# ACSS3 (Acyl-CoA synthetase short-chain family member 3, mitochondrial), Equus caballus

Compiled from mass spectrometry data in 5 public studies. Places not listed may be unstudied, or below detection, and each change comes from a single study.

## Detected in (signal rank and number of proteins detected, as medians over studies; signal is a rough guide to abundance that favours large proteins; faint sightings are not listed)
- endometrium — rank 530 of 2000 (1 study)
- left atrium — rank 660 of 3100 (3 studies, 610 to 970)
- right atrium — rank 760 of 3900 (2 studies, 630 to 900)
- left ventricle — rank 760 of 3600 (2 studies, 560 to 960)
- right ventricle — rank 910 of 4600 (1 study)
- deep digital flexor tendon — rank 2000 of 3900 (1 study)
- superficial digital flexor tendon — rank 2500 of 4600 (1 study)
- common digital extensor tendon — rank 2300 of 3800 (1 study)